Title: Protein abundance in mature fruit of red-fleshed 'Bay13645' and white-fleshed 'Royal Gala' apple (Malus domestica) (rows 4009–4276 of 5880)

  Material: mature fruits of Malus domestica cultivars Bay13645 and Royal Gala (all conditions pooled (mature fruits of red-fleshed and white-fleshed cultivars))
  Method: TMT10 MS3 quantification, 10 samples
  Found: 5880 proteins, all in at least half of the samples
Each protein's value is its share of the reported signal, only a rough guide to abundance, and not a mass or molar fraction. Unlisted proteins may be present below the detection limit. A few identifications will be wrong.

DVH24_005756 (TRASH domain-containing protein): 14 ppm; DVH24_030022 (Phosphoglycerate mutase-like protein 4): 14 ppm; DVH24_041231 (MATH domain-containing protein): 14 ppm; DVH24_005014 (Uncharacterized protein): 14 ppm; DVH24_011988 (Pyruvate dehydrogenase E1 component subunit alpha): 14 ppm; DVH24_041637 (SelT-like protein): 14 ppm; DVH24_033074 (PHD finger protein ALFIN-LIKE): 14 ppm; DVH24_035695 (Uncharacterized protein): 14 ppm; DVH24_029237 (Uncharacterized protein): 14 ppm; DVH24_042588 (Uncharacterized protein): 14 ppm; DVH24_031642 (COP9 signalosome complex subunit 3): 14 ppm; DVH24_014741 (SGNH hydrolase-type esterase domain-containing protein): 14 ppm; DVH24_040262 (Transmembrane 9 superfamily member): 14 ppm; DVH24_031158 (Uncharacterized protein): 14 ppm; DVH24_040849 (Enoyl reductase (ER) domain-containing protein): 14 ppm, detected in 9 of 10; DVH24_037023 (U-box domain-containing protein): 14 ppm; DVH24_030567 (Vacuolar protein sorting-associated protein 45 homolog): 14 ppm; DVH24_030216 (Uncharacterized protein): 14 ppm; DVH24_009256 (PUM-HD domain-containing protein): 14 ppm; DVH24_000900 (PPM-type phosphatase domain-containing protein): 14 ppm; DVH24_018486 (Rhodanese domain-containing protein): 14 ppm; DVH24_016930 (SEP domain-containing protein): 14 ppm; MdCPK1 (Calcium-dependent protein kinase): 14 ppm; DVH24_042502 (Endoplasmic reticulum vesicle transporter C-terminal domain-containing protein): 14 ppm; DVH24_014638 (Beta-amylase): 14 ppm; DVH24_034073 (peptidyl-tRNA hydrolase): 14 ppm; DVH24_018446 (UspA domain-containing protein): 13 ppm; DVH24_029431 (Methyltransferase type 11 domain-containing protein): 13 ppm; DVH24_033740 (Membrane insertase YidC/Oxa/ALB C-terminal domain-containing protein): 13 ppm; DVH24_004336 (Arf-GAP domain-containing protein): 13 ppm.
DVH24_022299 (ADP-ribosylation factor): 13 ppm; DVH24_019301 (Expp1 protein): 13 ppm; DVH24_031408 (Glycosyl transferase family 1 domain-containing protein): 13 ppm; DVH24_024617 (Uncharacterized protein): 13 ppm; DVH24_022150 (Beta-amyrin 28-oxidase-like): 13 ppm; DVH24_006743 (EF-hand domain-containing protein): 13 ppm; DVH24_041940 (Cytochrome c-type biogenesis protein CcmE): 13 ppm; DVH24_006018 (Mitogen-activated protein kinase): 13 ppm; DVH24_027519 (PRA1 family protein): 13 ppm; DVH24_016164 (RRM domain-containing protein): 13 ppm; DVH24_000483 (RRM domain-containing protein): 13 ppm; nad5 (NADH-ubiquinone oxidoreductase chain 5): 13 ppm; DVH24_006037 (Kinesin motor domain-containing protein): 13 ppm; ADF (Putative actin depolymerizing factor): 13 ppm; DVH24_040518 (protein-S-isoprenylcysteine alpha-carbonyl methylesterase): 13 ppm; DVH24_027272 (DUF642 domain-containing protein): 13 ppm; DVH24_038952 (Large ribosomal subunit protein bL9c): 13 ppm; DVH24_027532 (GB1/RHD3-type G domain-containing protein): 13 ppm; DVH24_029734 (Fe2OG dioxygenase domain-containing protein): 13 ppm; DVH24_008528 (Myb-like domain-containing protein): 13 ppm; DVH24_025456 (Uncharacterized protein): 13 ppm; DVH24_007621 (Ubiquitin carboxyl-terminal hydrolase): 13 ppm; DVH24_029175 (Ribosomal protein eL8/eL30/eS12/Gadd45 domain-containing protein): 13 ppm; DVH24_040938 (Sieve element occlusion N-terminal domain-containing protein): 13 ppm; DVH24_012260 (Ribosomal protein L28): 13 ppm; DVH24_030947 (2-hydroxyacyl-CoA lyase): 13 ppm; DVH24_017573 (Protein kinase domain-containing protein): 13 ppm; DVH24_003450 (Thioredoxin domain-containing protein): 13 ppm; DVH24_021957 (ALA-interacting subunit): 13 ppm; DVH24_015552 (Tobamovirus multiplication protein 2A): 13 ppm.
DVH24_028697 (Uncharacterized protein): 13 ppm; DVH24_033694 (NADP-dependent oxidoreductase domain-containing protein): 13 ppm; DVH24_023461 (3,4-dihydroxy-2-butanone kinase): 13 ppm; DVH24_042801 (Peptidase A1 domain-containing protein): 13 ppm; DVH24_015829 (Uncharacterized protein): 13 ppm; DVH24_008669 (Uncharacterized protein): 13 ppm; DVH24_019296 (t-SNARE coiled-coil homology domain-containing protein): 13 ppm; DVH24_005924 (Protein kinase domain-containing protein): 13 ppm; DVH24_027065 (Ribosomal protein L24): 13 ppm; DVH24_013755 (Pectinesterase inhibitor domain-containing protein): 13 ppm; DVH24_039905 (Myb-like domain-containing protein): 13 ppm; DVH24_010898 (C2 DOCK-type domain-containing protein): 13 ppm; DVH24_001279 (RanBD1 domain-containing protein): 13 ppm; DVH24_035198 (dihydroorotase): 13 ppm; DVH24_000299 (Acid phosphatase): 13 ppm; DVH24_004549 (THO1-MOS11 C-terminal domain-containing protein): 13 ppm, detected in 9 of 10; DVH24_035339 (RRM domain-containing protein): 13 ppm; DVH24_000542 (Protein kinase domain-containing protein): 13 ppm; DVH24_032952 (Uncharacterized protein): 13 ppm; DVH24_003126 (Rab-GAP TBC domain-containing protein): 13 ppm; DVH24_036875 (TFIIS N-terminal domain-containing protein): 13 ppm; DVH24_040191 (Protein kinase domain-containing protein): 13 ppm; DVH24_016154 (Tubulin-specific chaperone D C-terminal domain-containing protein): 13 ppm; DVH24_022730 (BAG domain-containing protein): 13 ppm; DVH24_001497 (Ethylene-insensitive protein 2): 13 ppm; DVH24_016611 (Protein phosphatase methylesterase 1): 13 ppm; DVH24_017799 (BGGP Beta-1-3-galactosyl-O-glycosyl-glycoprotein): 13 ppm; DVH24_026633 (Tubulin beta chain): 13 ppm; DVH24_011076 (Protein ROOT HAIR DEFECTIVE 3 homolog): 13 ppm; DVH24_040192 (UDP-MurNAc-pentapeptide synthetase): 13 ppm.
DVH24_013027 (SKP1-like protein): 13 ppm; DVH24_022385 (Thylakoid lumenal 17.4 kDa protein, chloroplastic): 13 ppm; DVH24_001445 (Xyloglucan endotransglucosylase/hydrolase): 13 ppm; DVH24_038920 (ABC transporter domain-containing protein): 13 ppm; DVH24_033298 (Ubiquinol-cytochrome C reductase hinge domain-containing protein): 13 ppm; DVH24_016107 (Cytochrome b5 heme-binding domain-containing protein): 13 ppm; DVH24_029005 (Calmodulin-binding protein): 13 ppm; DVH24_029674 (Rhodanese domain-containing protein): 13 ppm; DVH24_032160 (Ubiquitin receptor RAD23): 13 ppm; DVH24_023210 (Peptidase M1 leukotriene A4 hydrolase/aminopeptidase C-terminal domain-containing protein): 13 ppm; DVH24_018623 (Gnk2-homologous domain-containing protein): 13 ppm; DVH24_025823 (Dynamin-related protein 1E): 13 ppm; DVH24_017469 (HTH La-type RNA-binding domain-containing protein): 13 ppm; DVH24_036312 (Saposin B-type domain-containing protein): 13 ppm; DVH24_029865 (Pyridine nucleotide-disulfide oxidoreductase domain-containing protein 2): 13 ppm; DVH24_012353 (Lactoylglutathione lyase): 13 ppm; DVH24_029608 (Uncharacterized protein): 13 ppm; DVH24_028888 (MACPF domain-containing protein): 13 ppm; DVH24_006261 (Uncharacterized protein): 13 ppm; DVH24_005542 (Alpha/beta hydrolase fold-3 domain-containing protein): 13 ppm; DVH24_014553 (digalactosyldiacylglycerol synthase): 13 ppm; DVH24_033348 (CRAL-TRIO domain-containing protein): 12 ppm; DVH24_017451 (Chlorophyll a-b binding protein, chloroplastic): 12 ppm, detected in 8 of 10; DVH24_020416 (MIR domain-containing protein): 12 ppm; DVH24_033430 (PB1 domain-containing protein): 12 ppm; DVH24_035616 (Plastidal glycolate/glycerate translocator 1, chloroplastic): 12 ppm; DVH24_032449 (non-specific serine/threonine protein kinase): 12 ppm; DVH24_001148 (Casein kinase II subunit beta): 12 ppm; DVH24_026423 (UBC core domain-containing protein): 12 ppm; DVH24_019401 (Dirigent protein): 12 ppm.
DVH24_001149 (CCD97-like C-terminal domain-containing protein): 12 ppm; DVH24_028747 (RRM domain-containing protein): 12 ppm; DVH24_017991 (RING-type domain-containing protein): 12 ppm; DVH24_009964 (Peptidyl-prolyl cis-trans isomerase): 12 ppm; DVH24_002238 (Membrane-associated 30 kDa protein, chloroplastic): 12 ppm; DVH24_013628 (Uncharacterized protein): 12 ppm; DVH24_031127 (Ubiquitin receptor RAD23): 12 ppm; DVH24_003036 (Bulb-type lectin domain-containing protein): 12 ppm; DVH24_029956 (Tetratricopeptide SHNi-TPR domain-containing protein): 12 ppm; DVH24_008515 (Ubiquitin-like modifier-activating enzyme 5): 12 ppm; DVH24_014223 (Mechanosensitive ion channel MscS domain-containing protein): 12 ppm; DVH24_032127 (Nuclear matrix constituent protein 1-like protein): 12 ppm; DVH24_000198 (non-specific serine/threonine protein kinase): 12 ppm; DVH24_015514 (Uncharacterized protein): 12 ppm; DVH24_016947 (Peptidase A1 domain-containing protein): 12 ppm; DVH24_041691 (glucan endo-1,3-beta-D-glucosidase): 12 ppm; DVH24_034438 (Serine/threonine-protein kinase TOR): 12 ppm; DVH24_004690 (S-adenosylmethionine synthase): 12 ppm; DVH24_006365 (Uncharacterized protein): 12 ppm; DVH24_005596 (Late embryogenesis abundant protein LEA-2 subgroup domain-containing protein): 12 ppm; DVH24_001317 (Superoxide dismutase copper chaperone): 12 ppm; DVH24_022013 (Ycf3-interacting protein 1, chloroplastic): 12 ppm; DVH24_017225 (TauD/TfdA-like domain-containing protein): 12 ppm; DVH24_015113 (Agenet domain-containing protein): 12 ppm; DVH24_023000 (LIM zinc-binding domain-containing protein): 12 ppm; DVH24_005157 (Kinesin motor domain-containing protein): 12 ppm; DVH24_040960 (Uncharacterized protein): 12 ppm; DVH24_014290 (Uncharacterized protein): 12 ppm; DVH24_039023 (peptidylprolyl isomerase): 12 ppm; DVH24_033355 (S-adenosyl-L-homocysteine hydrolase NAD binding domain-containing protein): 12 ppm.
DVH24_005257 (N-acetyltransferase domain-containing protein): 12 ppm; DVH24_002453 (Uncharacterized protein): 12 ppm; DVH24_007708 (Carboxypeptidase): 12 ppm; DVH24_018071 (Caffeoyl-CoA O-methyltransferase): 12 ppm; DVH24_012975 (DUF4005 domain-containing protein): 12 ppm; DVH24_025535 (Cullin family profile domain-containing protein): 12 ppm; DVH24_005978 (AB hydrolase-1 domain-containing protein): 12 ppm; DVH24_017924 (Uncharacterized protein): 12 ppm; DVH24_015297 (Protein MON2 homolog): 12 ppm; DVH24_017605 (SRP54-type proteins GTP-binding domain-containing protein): 12 ppm; DVH24_020133 (Filament-like plant protein 4): 12 ppm; DVH24_011137 (non-specific serine/threonine protein kinase): 12 ppm; DVH24_040637 (Leucine-rich repeat-containing N-terminal plant-type domain-containing protein): 12 ppm; DVH24_009839 (D-isomer specific 2-hydroxyacid dehydrogenase NAD-binding domain-containing protein): 12 ppm; DVH24_008951 (glycerophosphodiester phosphodiesterase): 12 ppm; DVH24_035291 (Protein PLASTID MOVEMENT IMPAIRED 2): 12 ppm; DVH24_022316 (TATA-binding protein interacting (TIP20) domain-containing protein): 12 ppm; DVH24_034895 (PX domain-containing protein): 12 ppm; DVH24_005148 (Uncharacterized protein): 12 ppm; DVH24_026703 (NADP-dependent oxidoreductase domain-containing protein): 12 ppm; DVH24_018026 (Mitochondrial import inner membrane translocase subunit TIM17-2-like): 12 ppm; DVH24_001560 (Transcription factor CBF/NF-Y/archaeal histone domain-containing protein): 12 ppm; DVH24_013824 (Reduced growth phenotype protein 1): 12 ppm; DVH24_000331 (RWD domain-containing protein): 12 ppm; DVH24_021229 (GRAM domain-containing protein): 12 ppm; DVH24_040657 (Isopentenyl phosphate kinase): 12 ppm; DVH24_022488 (Trafficking protein particle complex subunit): 12 ppm; DVH24_026867 (RAVE complex protein Rav1 C-terminal domain-containing protein): 12 ppm; DVH24_009396 (Protein kinase domain-containing protein): 12 ppm; DVH24_012757 (Glutathione peroxidase): 12 ppm.
DVH24_000804 (protein-histidine N-methyltransferase): 12 ppm; DVH24_006306 (Uncharacterized protein): 12 ppm; DVH24_031232 (CobW C-terminal domain-containing protein): 12 ppm; DVH24_022174 (ATP-dependent Clp protease proteolytic subunit): 12 ppm; DVH24_024465 (Autophagy-related protein 18c): 12 ppm; DVH24_032620 (N-acetyl-D-glucosamine kinase): 12 ppm; DVH24_040196 (Protein-S-isoprenylcysteine O-methyltransferase): 12 ppm; DVH24_021820 (Protein kinase domain-containing protein): 12 ppm; DVH24_006168 (peptidylprolyl isomerase): 12 ppm; DVH24_007131 (Uncharacterized protein): 11 ppm; DVH24_040436 (Metallo-beta-lactamase domain-containing protein): 11 ppm; DVH24_039510 (Uncharacterized protein): 11 ppm; DVH24_007604 (Vacuolar protein 14 C-terminal Fig4-binding domain-containing protein): 11 ppm; DVH24_035712 (RRM domain-containing protein): 11 ppm; DVH24_015282 (Uncharacterized protein): 11 ppm; DVH24_016950 (Endoplasmic reticulum transmembrane protein): 11 ppm; DVH24_018161 (Uncharacterized protein): 11 ppm; DVH24_018257 (Pectinesterase inhibitor domain-containing protein): 11 ppm; DVH24_029456 (Serine aminopeptidase S33 domain-containing protein): 11 ppm; DVH24_000634 (Pyridoxamine 5-phosphate oxidase putative domain-containing protein): 11 ppm; DVH24_010506 (Photosystem II reaction center Psb28 protein): 11 ppm, detected in 9 of 10; DVH24_001372 (Uncharacterized protein): 11 ppm; DVH24_002839 (N-acetyltransferase domain-containing protein): 11 ppm; DVH24_004310 (Ubiquitin carboxyl-terminal hydrolase): 11 ppm; DVH24_024588 (beta-fructofuranosidase): 11 ppm; DVH24_017733 (ENTH domain-containing protein): 11 ppm; DVH24_007333 (TLC domain-containing protein): 11 ppm; DVH24_040450 (Uncharacterized protein): 11 ppm; DVH24_040183 (DUF6817 domain-containing protein): 11 ppm; DVH24_020469 (RING-type E3 ubiquitin transferase): 11 ppm.
DVH24_031188 (Defective in cullin neddylation protein): 11 ppm; DVH24_042424 (Alpha/beta hydrolase fold-3 domain-containing protein): 11 ppm; DVH24_004815 (magnesium-protoporphyrin IX monomethyl ester (oxidative) cyclase): 11 ppm; DVH24_024971 (Protein kinase domain-containing protein): 11 ppm; DVH24_033929 (DUF4057 domain-containing protein): 11 ppm; DVH24_034979 (Uncharacterized protein): 11 ppm; DVH24_025525 (Vesicle-associated membrane protein 724): 11 ppm; DVH24_035738 (t-SNARE coiled-coil homology domain-containing protein): 11 ppm; DVH24_008414 (EF-hand domain-containing protein): 11 ppm; DVH24_002480 (K Homology domain-containing protein): 11 ppm; DVH24_041284 (Nascent polypeptide-associated complex subunit alpha-like UBA domain-containing protein): 11 ppm; DVH24_014168 (protein-ribulosamine 3-kinase): 11 ppm; DVH24_001908 (Large ribosomal subunit protein bL28c): 11 ppm; DVH24_008870 (Uncharacterized protein): 11 ppm; DVH24_018718 (Pectate lyase): 11 ppm; DVH24_014111 (SEC7 domain-containing protein): 11 ppm; DVH24_001378 (NADH dehydrogenase (Ubiquinone) complex I, assembly factor 6): 11 ppm; DVH24_011878 (ATP-dependent RNA helicase): 11 ppm; DVH24_013172 (Phosphotransferase): 11 ppm; DVH24_005975 (tRNA ligase phosphodiesterase domain-containing protein): 11 ppm; MOCS3 (Adenylyltransferase and sulfurtransferase MOCS3): 11 ppm; TCP10 (CCT-theta): 11 ppm; DVH24_009507 (VHS domain-containing protein): 11 ppm; DVH24_013266 (GPI-anchored protein): 11 ppm; DVH24_000407 (Mitochondrial import inner membrane translocase subunit TIM23): 11 ppm; DVH24_037787 (Hypoxanthine phosphoribosyltransferase): 11 ppm; NF-YB3 (Nuclear transcription factor Y subunit B-3-like): 11 ppm; DVH24_008697 (FKBP12-interacting protein of 37 kDa): 11 ppm; DVH24_000706 (DUF7794 domain-containing protein): 11 ppm; DVH24_027808 (Exocyst component Exo84 C-terminal domain-containing protein): 11 ppm.
DVH24_004029 (CNNM transmembrane domain-containing protein): 11 ppm; DVH24_006849 (Ubiquitin-fold modifier 1): 11 ppm; DVH24_002069 (ABC transporter domain-containing protein): 11 ppm; CCD4 (Carotenoid cleavage dioxygenase 4): 11 ppm; DVH24_016480 (Protein kinase domain-containing protein): 11 ppm; DVH24_029354 (3-hydroxyisobutyrate dehydrogenase-like NAD-binding domain-containing protein): 11 ppm; DVH24_041937 (POTRA domain-containing protein): 11 ppm; DVH24_037290 (Titin-like): 11 ppm; DVH24_019855 (Cytochrome P450): 11 ppm; DVH24_032511 (O-fucosyltransferase family protein): 11 ppm; DVH24_029382 (arginine--tRNA ligase): 11 ppm; DVH24_033037 (Thylakoid soluble phosphoprotein TSP9): 11 ppm; DVH24_007703 (glutamine synthetase): 11 ppm; DVH24_012331 (La protein 1): 11 ppm; DVH24_013813 (ribose-phosphate diphosphokinase): 11 ppm; MSI1 (Multicopy suppressor of IRA1): 11 ppm; DVH24_029867 (CNH domain-containing protein): 11 ppm; DVH24_015887 (Uncharacterized protein): 11 ppm; DVH24_042819 (Dipeptidylpeptidase IV N-terminal domain-containing protein): 11 ppm; DVH24_035110 (Glutamate dehydrogenase): 11 ppm; DVH24_038851 (Vacuolar fusion protein MON1 homolog): 11 ppm; DVH24_024074 (DNA damage-binding protein 1): 11 ppm; DVH24_016586 (Uncharacterized protein): 11 ppm; DVH24_007967 (UBX domain-containing protein): 11 ppm; DVH24_030768 (RNA helicase): 11 ppm; DVH24_019239 (Uncharacterized protein): 11 ppm; DVH24_017376 (alpha,alpha-trehalose-phosphate synthase (UDP-forming)): 11 ppm; DVH24_031156 (Shikimate O-hydroxycinnamoyltransferase): 11 ppm.